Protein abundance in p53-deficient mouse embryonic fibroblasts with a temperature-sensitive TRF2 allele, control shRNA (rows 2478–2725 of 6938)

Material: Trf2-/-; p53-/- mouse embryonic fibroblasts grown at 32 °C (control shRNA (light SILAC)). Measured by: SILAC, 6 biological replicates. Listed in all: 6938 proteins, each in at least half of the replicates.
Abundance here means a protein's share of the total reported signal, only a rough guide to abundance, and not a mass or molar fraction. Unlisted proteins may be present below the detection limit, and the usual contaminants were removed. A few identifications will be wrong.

2478. Cdc42bpb (Serine/threonine-protein kinase MRCK beta) [Q7TT50] [29 ppm]
2479. Pip4p2 (Type 2 phosphatidylinositol 4,5-bisphosphate 4-phosphatase) [Q9CZX7] [29 ppm]
2480. Tubb2a (Tubulin beta-2A chain) [Q7TMM9] [29 ppm]
2481. Ints7 (Integrator complex subunit 7) [Q7TQK1] [29 ppm]
2482. Cand2 (Cullin-associated NEDD8-dissociated protein 2) [Q6ZQ73] [29 ppm]
2483. Ppp3ca (Protein phosphatase 3 catalytic subunit alpha) [P63328] [29 ppm]
2484. Gpnmb (Transmembrane glycoprotein NMB) [Q99P91] [29 ppm]
2485. Cks1b (Cyclin-dependent kinases regulatory subunit 1) [P61025] [29 ppm]
2486. Cpne2 (Copine-2) [P59108] [29 ppm]
2487. Iscu (Iron-sulfur cluster assembly enzyme ISCU) [Q9D7P6] [29 ppm]
2488. Pex5 (Peroxisomal targeting signal 1 receptor) [O09012] [29 ppm]
2489. Kifc1 (Kinesin-like protein KIFC1) [Q9QWT9] [28 ppm]
2490. Specc1l (Cytospin-A) [Q2KN98] [28 ppm]
2491. Pitpnm1 (Membrane-associated phosphatidylinositol transfer protein 1) [O35954] [28 ppm]
2492. Fkbp7 (Peptidyl-prolyl cis-trans isomerase FKBP7) [O54998] [28 ppm]
2493. Surf6 (Surfeit locus protein 6) [P70279] [28 ppm]
2494. Fbll1 (RNA 2'-O-methyltransferase FBLL1) [Q80WS3] [28 ppm]
2495. Fndc3b (Fibronectin type III domain-containing protein 3B) [Q6NWW9] [28 ppm]
2496. Ppie (Peptidyl-prolyl cis-trans isomerase E) [Q9QZH3] [28 ppm]
2497. Ptbp3 (Polypyrimidine tract-binding protein 3) [Q8BHD7] [28 ppm]
2498. Ebp (3-beta-hydroxysteroid-Delta(8),Delta(7)-isomerase) [P70245] [28 ppm]
2499. Rps6ka4 (Ribosomal protein S6 kinase alpha-4) [Q9Z2B9] [28 ppm]
2500. Ncor2 (Nuclear receptor corepressor 2) [Q9WU42] [28 ppm]
2501. Efemp2 (EGF-containing fibulin-like extracellular matrix protein 2) [Q9WVJ9] [28 ppm]
2502. Mta1 (Metastasis associated 1) [F8WHY8] [28 ppm]
2503. Plekho2 (Pleckstrin homology domain-containing family O member 2) [Q8K124] [28 ppm]
2504. Baiap2l1 (BAR/IMD domain-containing adapter protein 2-like 1) [Q9DBJ3] [28 ppm]
2505. Tacc2 (Transforming acidic coiled-coil-containing protein 2) [Q9JJG0] [28 ppm]
2506. Actr10 (Actin-related protein 10) [Q9QZB7] [28 ppm]
2507. Pir (Pirin) [Q9D711] [28 ppm]
2508. Hpcal1 (Hippocalcin-like protein 1) [P62748] [28 ppm]
2509. Camk2g (Calcium/calmodulin-dependent protein kinase type II subunit gamma) [Q923T9] [28 ppm]
2510. Bak1 (Bcl-2 homologous antagonist/killer) [O08734] [28 ppm]
2511. Tma16 (Translation machinery-associated protein 16) [Q9CR02] [28 ppm]
2512. Ccdc93 (Coiled-coil domain-containing protein 93) [Q7TQK5] [28 ppm]
2513. Atad1 (Outer mitochondrial transmembrane helix translocase) [Q9D5T0] [28 ppm]
2514. Elavl2 (ELAV-like protein 2) [Q60899] [28 ppm]
2515. Egfr (Epidermal growth factor receptor) [Q01279] [28 ppm]
2516. Akap9 (A-kinase anchor protein 9) [Q70FJ1] [28 ppm]
2517. Thbs2 (Thrombospondin-2) [Q03350] [28 ppm]
2518. Gng10 (Guanine nucleotide-binding protein G(I)/G(S)/G(O) subunit gamma-10) [Q9CXP8] [28 ppm]
2519. Skic2 (Superkiller complex protein 2) [Q6NZR5] [28 ppm]
2520. Cog1 (Conserved oligomeric Golgi complex subunit 1) [Q9Z160] [28 ppm]
2521. Taf15 (TAF15 RNA polymerase II, TATA box binding protein (TBP)-associated factor) [Q8BQ46] [28 ppm]
2522. Mtmr2 (Phosphatidylinositol-3,5-bisphosphate 3-phosphatase MTMR2) [Q9Z2D1] [28 ppm]
2523. Stx5 (Syntaxin-5) [Q8K1E0] [28 ppm]
2524. Bola1 (BolA-like protein 1) [Q9D8S9] [28 ppm]
2525. Poglut3 (Protein O-glucosyltransferase 3) [G5E897] [28 ppm]
2526. Acad8 (Isobutyryl-CoA dehydrogenase, mitochondrial) [Q9D7B6] [28 ppm]
2527. Slc7a1 (High affinity cationic amino acid transporter 1) [Q09143] [28 ppm]
2528. Epm2aip1 (EPM2A-interacting protein 1) [Q8VEH5] [28 ppm]
2529. Rab22a (Ras-related protein Rab-22A) [P35285] [28 ppm]
2530. Ddx50 (ATP-dependent RNA helicase DDX50) [Q99MJ9] [28 ppm]
2531. Timm23 (Mitochondrial import inner membrane translocase subunit Tim23) [Q9WTQ8] [28 ppm]
2532. Carhsp1 (Calcium-regulated heat stable protein 1) [Q9CR86] [28 ppm]
2533. Ascc2 (Activating signal cointegrator 1 complex subunit 2) [Q91WR3] [28 ppm]
2534. Tollip (Toll-interacting protein) [Q9QZ06] [27 ppm]
2535. Scaf8 (SR-related and CTD-associated factor 8) [Q6DID3] [27 ppm]
2536. Cnpy4 (Protein canopy homolog 4) [Q8BQ47] [27 ppm]
2537. Dhrs7b (Dehydrogenase/reductase SDR family member 7B) [Q99J47] [27 ppm]
2538. Tmx2 (Thioredoxin-related transmembrane protein 2) [Q9D710] [27 ppm]
2539. Rab3d (Ras-related protein Rab-3D) [P35276] [27 ppm]
2540. Trmt2a (tRNA (uracil-5-)-methyltransferase homolog A) [Q8BNV1] [27 ppm]
2541. Rab12 (Ras-related protein Rab-12) [P35283] [27 ppm]
2542. Hdgfl3 (Hepatoma-derived growth factor-related protein 3) [Q9JMG7] [27 ppm]
2543. Rasa1 (Ras GTPase-activating protein 1) [E9PYG6] [27 ppm]
2544. Cask (Peripheral plasma membrane protein CASK) [O70589] [27 ppm]
2545. Rnf20 (E3 ubiquitin-protein ligase BRE1A) [Q5DTM8] [27 ppm]
2546. Glrx (Glutaredoxin-1) [Q9QUH0] [27 ppm]
2547. Usp34 (Ubiquitin carboxyl-terminal hydrolase 34) [Q6ZQ93] [27 ppm]
2548. Col5a1 (Collagen alpha-1(V) chain) [O88207] [27 ppm]
2549. Ddx3y (ATP-dependent RNA helicase DDX3Y) [Q62095] [27 ppm]
2550. Tmem109 (Voltage-gated monoatomic cation channel TMEM109) [Q3UBX0] [27 ppm]
2551. Cdk5 (Cyclin-dependent kinase 5) [P49615] [27 ppm]
2552. Gcdh (Glutaryl-CoA dehydrogenase, mitochondrial) [Q60759] [27 ppm]
2553. Emc2 (ER membrane protein complex subunit 2) [Q9CRD2] [27 ppm]
2554. Inpp1 (Inositol polyphosphate 1-phosphatase) [P49442] [27 ppm]
2555. Rab32 (Ras-related protein Rab-32) [Q9CZE3] [27 ppm]
2556. Zc3h18 (Zinc finger CCCH domain-containing protein 18) [Q0P678] [27 ppm]
2557. Ptges2 (Prostaglandin E synthase 2) [Q8BWM0] [27 ppm]
2558. Faf1 (FAS-associated factor 1) [P54731] [27 ppm]
2559. Mms19 (MMS19 nucleotide excision repair protein homolog) [Q9D071] [27 ppm]
2560. Ndufa10 (NADH dehydrogenase [ubiquinone] 1 alpha subcomplex subunit 10, mitochondrial) [Q99LC3] [27 ppm]
2561. Atp6ap1 (V-type proton ATPase subunit S1) [Q9R1Q9] [27 ppm]
2562. Cc2d1b (Coiled-coil and C2 domain-containing protein 1B) [Q8BRN9] [27 ppm]
2563. Map2k6 (Dual specificity mitogen-activated protein kinase kinase 6) [P70236] [27 ppm]
2564. Dag1 (Dystroglycan 1) [Q62165] [27 ppm]
2565. Exoc1 (Exocyst complex component 1) [Q8R3S6] [27 ppm]
2566. Slc25a25 (Mitochondrial adenyl nucleotide antiporter SLC25A25) [A2ASZ8] [27 ppm]
2567. Esf1 (ESF1 homolog) [Q3V1V3] [27 ppm]
2568. Slc35a4 [A0A087WQH8] [27 ppm]
2569. Ppp1r9b (Neurabin-2) [Q6R891] [27 ppm]
2570. Nosip (Nitric oxide synthase-interacting protein) [Q9D6T0] [27 ppm]
2571. Polr2h (DNA-directed RNA polymerases I, II, and III subunit RPABC3) [Q923G2] [27 ppm]
2572. Adpgk (ADP-dependent glucokinase) [Q8VDL4] [27 ppm]
2573. Ncdn (Neurochondrin) [Q9Z0E0] [27 ppm]
2574. Mrps16 (Small ribosomal subunit protein bS16m) [Q9CPX7] [27 ppm]
2575. Ripor1 (Rho family-interacting cell polarization regulator 1) [Q68FE6] [27 ppm]
2576. Rtf1 (RNA polymerase-associated protein RTF1 homolog) [A2AQ19] [27 ppm]
2577. Rufy1 (RUN and FYVE domain-containing protein 1) [Q8BIJ7] [26 ppm]
2578. Mrps5 (Small ribosomal subunit protein uS5m) [Q99N87] [26 ppm]
2579. Ddi2 (Protein DDI1 homolog 2) [A2ADY9] [26 ppm]
2580. Psmd10 (26S proteasome non-ATPase regulatory subunit 10) [Q9Z2X2] [26 ppm]
2581. Otud4 (OTU domain-containing protein 4) [B2RRE7] [26 ppm]
2582. Sf3b4 (Splicing factor 3B subunit 4) [Q8QZY9] [26 ppm]
2583. Cbl (E3 ubiquitin-protein ligase CBL) [P22682] [26 ppm]
2584. Ier3ip1 (Immediate early response 3-interacting protein 1) [Q9CR20] [26 ppm]
2585. Wdr70 (WD repeat-containing protein 70) [Q3TWF6] [26 ppm]
2586. Prp4k (Serine/threonine-protein kinase PRP4 homolog) [Q61136] [26 ppm]
2587. Chchd6 (MICOS complex subunit Mic25) [Q91VN4] [26 ppm]
2588. Nup58 (Nucleoporin p58/p45) [Q8R332] [26 ppm]
2589. Mad1l1 (Mitotic spindle assembly checkpoint protein MAD1) [Q9WTX8] [26 ppm]
2590. Slc38a4 (Sodium-coupled neutral amino acid transporter 4) [Q8R1S9] [26 ppm]
2591. Mix23 (Protein MIX23) [Q8R3Q6] [26 ppm]
2592. Polr2c (DNA-directed RNA polymerase II subunit RPB3) [P97760] [26 ppm]
2593. Smarcb1 (SWI/SNF-related matrix-associated actin-dependent regulator of chromatin subfamily B member 1) [Q9Z0H3] [26 ppm]
2594. Pdxk (Pyridoxal kinase) [Q8K183] [26 ppm]
2595. Cpt2 (Carnitine O-palmitoyltransferase 2, mitochondrial) [P52825] [26 ppm]
2596. Rwdd4 (RWD domain-containing protein 4) [Q9CPR1] [26 ppm]
2597. Prim1 (DNA primase small subunit) [P20664] [26 ppm]
2598. Srbd1 (S1 RNA-binding domain-containing protein 1) [Q497V5] [26 ppm]
2599. Cwf19l1 (CWF19-like protein 1) [Q8CI33] [26 ppm]
2600. Pacs1 (Phosphofurin acidic cluster sorting protein 1) [Q8K212] [26 ppm]
2601. Ctu2 (Cytoplasmic tRNA 2-thiolation protein 2) [Q3U308] [26 ppm]
2602. Pik3c3 (Phosphatidylinositol 3-kinase catalytic subunit type 3) [Q6PF93] [26 ppm]
2603. Bag2 (BAG family molecular chaperone regulator 2) [Q91YN9] [26 ppm]
2604. Cog3 (Conserved oligomeric Golgi complex subunit 3) [Q8CI04] [26 ppm]
2605. Chmp2a (Charged multivesicular body protein 2a) [Q9DB34] [26 ppm]
2606. Vps4a (Vacuolar protein sorting-associated protein 4A) [Q8VEJ9] [26 ppm]
2607. Iws1 (Protein IWS1 homolog) [Q8C1D8] [26 ppm]
2608. Trmt1 (tRNA (guanine(26)-N(2))-dimethyltransferase) [Q3TX08] [26 ppm]
2609. Thoc3 (THO complex subunit 3) [Q8VE80] [26 ppm]
2610. Wdr26 (WD repeat-containing protein 26) [Q8C6G8] [26 ppm]
2611. Phax (Phosphorylated adapter RNA export protein) [Q9JJT9] [26 ppm]
2612. Nt5dc3 (5'-nucleotidase domain-containing protein 3) [Q3UHB1] [26 ppm]
2613. Wdr6 (tRNA (34-2'-O)-methyltransferase regulator WDR6) [Q99ME2] [26 ppm]
2614. Emc7 (Endoplasmic reticulum membrane protein complex subunit 7) [Q9EP72] [26 ppm]
2615. Bltp3b (Bridge-like lipid transfer protein family member 3B) [A2RSJ4] [26 ppm]
2616. Snx27 (Sorting nexin-27) [Q3UHD6] [26 ppm]
2617. Dus3l (tRNA-dihydrouridine(47) synthase [NAD(P)(+)]-like) [Q91XI1] [26 ppm]
2618. Mpc2 (Mitochondrial pyruvate carrier 2) [Q9D023] [26 ppm]
2619. Exoc7 (Exocyst complex component 7) [O35250] [26 ppm]
2620. Ufsp2 (Ufm1-specific protease 2) [Q99K23] [26 ppm]
2621. Rdh11 (Retinol dehydrogenase 11) [Q9QYF1] [26 ppm]
2622. Focad (Focadhesin) [A2AKG8] [26 ppm]
2623. Pde12 (2',5'-phosphodiesterase 12) [Q3TIU4] [26 ppm]
2624. Unc119b (Protein unc-119 homolog B) [Q8C4B4] [26 ppm]
2625. Msi2 (RNA-binding protein Musashi homolog 2) [Q920Q6] [26 ppm]
2626. Ltbp1 (Latent-transforming growth factor beta-binding protein 1) [Q8CG19] [26 ppm]
2627. Pofut1 (GDP-fucose protein O-fucosyltransferase 1) [Q91ZW2] [26 ppm]
2628. Lsm7 (U6 snRNA-associated Sm-like protein LSm7) [Q9CQQ8] [26 ppm]
2629. Ltv1 (Protein LTV1 homolog) [Q6NSQ7] [26 ppm]
2630. Pold1 (DNA polymerase delta catalytic subunit) [P52431] [26 ppm]
2631. Sdhc (Succinate dehydrogenase cytochrome b560 subunit, mitochondrial) [Q9CZB0] [26 ppm]
2632. Znf330 (Zinc finger protein 330) [Q922H9] [25 ppm]
2633. Mepce (7SK snRNA methylphosphate capping enzyme) [Q8K3A9] [25 ppm]
2634. Ppip5k2 (Inositol hexakisphosphate and diphosphoinositol-pentakisphosphate kinase 2) [Q6ZQB6] [25 ppm]
2635. Ap1s1 (AP-1 complex subunit sigma-1A) [P61967] [25 ppm]
2636. Katnb1 (Katanin p80 WD40 repeat-containing subunit B1) [Q8BG40] [25 ppm]
2637. Prkag1 (5'-AMP-activated protein kinase subunit gamma-1) [O54950] [25 ppm]
2638. Wipi2 (WD repeat domain phosphoinositide-interacting protein 2) [Q80W47] [25 ppm]
2639. Hspbp1 (Hsp70-binding protein 1) [Q99P31] [25 ppm]
2640. Dynlt1 (Dynein light chain Tctex-type 1) [P51807] [25 ppm]
2641. Fam114a2 (Protein FAM114A2) [Q8VE88] [25 ppm]
2642. Gulp1 (PTB domain-containing engulfment adapter protein 1) [Q8K2A1] [25 ppm]
2643. Pom121 (Nuclear envelope pore membrane protein POM 121) [Q8K3Z9] [25 ppm]
2644. Cmss1 (Protein CMSS1) [Q9CZT6] [25 ppm]
2645. Kif15 (Kinesin-like protein KIF15) [Q6P9L6] [25 ppm]
2646. Ddx10 (Probable ATP-dependent RNA helicase DDX10) [Q80Y44] [25 ppm]
2647. Rbbp6 (E3 ubiquitin-protein ligase RBBP6) [P97868] [25 ppm]
2648. Tubgcp3 (Gamma-tubulin complex component 3) [P58854] [25 ppm]
2649. Ampd2 (AMP deaminase 2) [Q9DBT5] [25 ppm]
2650. Nnt (NAD(P) transhydrogenase, mitochondrial) [Q61941] [25 ppm]
2651. Khdrbs3 (KH domain-containing, RNA-binding, signal transduction-associated protein 3) [Q9R226] [25 ppm]
2652. Usp24 (Ubiquitin carboxyl-terminal hydrolase 24) [B1AY13] [25 ppm]
2653. Elmo2 (Engulfment and cell motility protein 2) [Q8BHL5] [25 ppm]
2654. Abcb1b (ATP-dependent translocase ABCB1) [P06795] [25 ppm]
2655. Zmynd8 (Zinc finger, MYND-type containing 8) [Q3U1M7] [25 ppm]
2656. Stag1 (Cohesin subunit SA-1) [Q9D3E6] [25 ppm]
2657. Sec61g (Protein transport protein Sec61 subunit gamma) [P60060] [25 ppm]
2658. Pkn1 (Serine/threonine-protein kinase N1) [P70268] [25 ppm]
2659. Armcx3 (Armadillo repeat-containing X-linked protein 3) [Q8BHS6] [25 ppm]
2660. Smarcad1 (SWI/SNF-related matrix-associated actin-dependent regulator of chromatin subfamily A containing DEAD/H box 1) [Q04692] [25 ppm]
2661. Irf2bp1 (Interferon regulatory factor 2-binding protein 1) [Q8R3Y8] [25 ppm]
2662. Pxn (Paxillin) [Q8VI36] [25 ppm]
2663. Adam9 (Disintegrin and metalloproteinase domain-containing protein 9) [Q61072] [25 ppm]
2664. Nr3c1 (Glucocorticoid receptor) [P06537] [25 ppm]
2665. Rbm26 (RNA-binding protein 26) [Q6NZN0] [25 ppm]
2666. Nop10 (H/ACA ribonucleoprotein complex subunit 3) [Q9CQS2] [25 ppm]
2667. Rabep2 (Rab GTPase-binding effector protein 2) [Q91WG2] [25 ppm]
2668. Rsf1 (Remodeling and spacing factor 1) [E9PWW9] [25 ppm]
2669. Mtatp8 (ATP synthase F(0) complex subunit 8) [P03930] [25 ppm]
2670. Arhgap35 (Rho GTPase-activating protein 35) [Q91YM2] [25 ppm]
2671. Hars2 (Histidine--tRNA ligase, mitochondrial) [Q99KK9] [25 ppm]
2672. Nfkb2 (Nuclear factor NF-kappa-B p100 subunit) [Q9WTK5] [25 ppm]
2673. Rrm2 (Ribonucleoside-diphosphate reductase subunit M2) [P11157] [25 ppm]
2674. Ppil4 (Peptidyl-prolyl cis-trans isomerase-like 4) [Q9CXG3] [25 ppm]
2675. Upf2 (Regulator of nonsense transcripts 2) [A2AT37] [25 ppm]
2676. Cnot10 (CCR4-NOT transcription complex subunit 10) [Q8BH15] [25 ppm]
2677. Psmg2 (Proteasome assembly chaperone 2) [Q9EST4] [25 ppm]
2678. Exoc3 (Exocyst complex component 3) [Q6KAR6] [25 ppm]
2679. Gemin4 (Gem (Nuclear organelle) associated protein 4) [Q6P6L6] [25 ppm]
2680. Osbpl9 (Oxysterol-binding protein-related protein 9) [A2A8Z1] [25 ppm]
2681. Ccdc12 (Coiled-coil domain-containing protein 12) [Q8R344] [25 ppm]
2682. Psme2 (Proteasome activator complex subunit 2) [P97372] [25 ppm]
2683. Luzp1 (Leucine zipper protein 1) [Q8R4U7] [25 ppm]
2684. Qtrt1 (Queuine tRNA-ribosyltransferase catalytic subunit 1) [Q9JMA2] [25 ppm]
2685. Timm9 (Mitochondrial import inner membrane translocase subunit Tim9) [Q9WV98] [24 ppm]
2686. Plxna1 (Plexin-A1) [P70206] [24 ppm]
2687. Rraga (Ras-related GTP-binding protein A) [Q80X95] [24 ppm]
2688. Exoc5 (Exocyst complex component 5) [Q3TPX4] [24 ppm]
2689. Degs1 (Sphingolipid delta(4)-desaturase DES1) [O09005] [24 ppm]
2690. Llgl1 (Lethal(2) giant larvae protein homolog 1) [Q80Y17] [24 ppm]
2691. Champ1 (Chromosome alignment-maintaining phosphoprotein 1) [Q8K327] [24 ppm]
2692. Adam10 (Disintegrin and metalloproteinase domain-containing protein 10) [O35598] [24 ppm]
2693. Swi5 (DNA repair protein SWI5 homolog) [Q8K3D3] [24 ppm]
2694. Nedd8 (Ubiquitin-like protein NEDD8) [P29595] [24 ppm]
2695. Ppm1a (Protein phosphatase 1A) [P49443] [24 ppm]
2696. Mrpl19 (Large ribosomal subunit protein bL19m) [Q9D338] [24 ppm]
2697. Mre11 (Double-strand break repair protein MRE11) [Q61216] [24 ppm]
2698. Cdk6 (Cyclin-dependent kinase 6) [Q64261] [24 ppm]
2699. Tmx1 (Thioredoxin-related transmembrane protein 1) [Q8VBT0] [24 ppm]
2700. Hacd3 (Very-long-chain (3R)-3-hydroxyacyl-CoA dehydratase 3) [Q8K2C9] [24 ppm]
2701. Ylpm1 (YLP motif-containing protein 1) [Q9R0I7] [24 ppm]
2702. Txnrd3 (Thioredoxin reductase 3) [Q99MD6] [24 ppm]
2703. Gga2 (ADP-ribosylation factor-binding protein GGA2) [Q6P5E6] [24 ppm]
2704. Nop9 (Nucleolar protein 9) [Q8BMC4] [24 ppm]
2705. Rex1bd (Required for excision 1-B domain-containing protein) [Q9CYZ6] [24 ppm]
2706. Rnf40 (E3 ubiquitin-protein ligase BRE1B) [Q3U319] [24 ppm]
2707. Apip (Methylthioribulose-1-phosphate dehydratase) [Q9WVQ5] [24 ppm]
2708. Dnaja3 (DnaJ homolog subfamily A member 3, mitochondrial) [Q99M87] [24 ppm]
2709. Golph3 (Golgi phosphoprotein 3) [Q9CRA5] [24 ppm]
2710. Impdh1 (Inosine-5'-monophosphate dehydrogenase 1) [P50096] [24 ppm]
2711. Wdr5 (WD repeat-containing protein 5) [P61965] [24 ppm]
2712. Rtn1 (Reticulon-1) [Q8K0T0] [24 ppm]
2713. Cyb5r1 (NADH-cytochrome b5 reductase 1) [Q9DB73] [24 ppm]
2714. Rras (Ras-related protein R-Ras) [P10833] [24 ppm]
2715. Eml4 (Echinoderm microtubule-associated protein-like 4) [Q3UMY5] [24 ppm]
2716. Cst3 (Cystatin-C) [P21460] [24 ppm]
2717. Tspan6 (Tetraspanin-6) [O70401] [24 ppm]
2718. Ttc27 (Tetratricopeptide repeat protein 27) [Q8CD92] [24 ppm]
2719. Kif1b (Kinesin-like protein KIF1B) [Q60575] [24 ppm]
2720. Gmppa (Mannose-1-phosphate guanylyltransferase regulatory subunit alpha) [Q922H4] [24 ppm]
2721. Clasp2 (CLIP-associating protein 2) [Q8BRT1] [24 ppm]
2722. Ubqln4 (Ubiquilin-4) [Q99NB8] [24 ppm]
2723. Ints10 (Integrator complex subunit 10) [Q8K2A7] [24 ppm]
2724. Map2k3 (Dual specificity mitogen-activated protein kinase kinase 3) [O09110] [24 ppm]
2725. Bltp1 (Bridge-like lipid transfer protein family member 1) [A2AAE1] [24 ppm, seen in 4 of 6]